Headspace volatiles of Zingiber montanum (Z. purpureum) rhizome from Indonesia

Zingiber montanum, often listed under its synonym Z. purpureum and known in Indonesia as bangle, is a ginger-family plant whose rhizome is used in traditional remedies. Thin slices of rhizome were warmed in sealed vials, and the aroma compounds in the vapour were trapped on a microextraction fibre for gas chromatography–mass spectrometry.

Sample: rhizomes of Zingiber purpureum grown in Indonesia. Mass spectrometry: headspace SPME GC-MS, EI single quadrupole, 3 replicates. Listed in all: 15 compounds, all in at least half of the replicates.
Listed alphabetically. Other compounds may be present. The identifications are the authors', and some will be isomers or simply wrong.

4-Carene
4-Isopropyl-1-methylcyclohex-2-enol
alpha-Phellandrene
alpha-Pinene
alpha-Terpineol
beta-Bisabolene
beta-Farnesene
beta-Myrcene
beta-Phellandrene
beta-Pinene
gamma-Terpinene
Limonene
o-Cymene
Terpinen-4-ol
trans-alpha-Bergamotene

Terpinen-4-ol, gamma-terpinene and the phellandrenes point to a terpinene-type monoterpene profile. Sesquiterpenes detected include beta-bisabolene, beta-farnesene and trans-alpha-bergamotene. The list is not ordered by amount.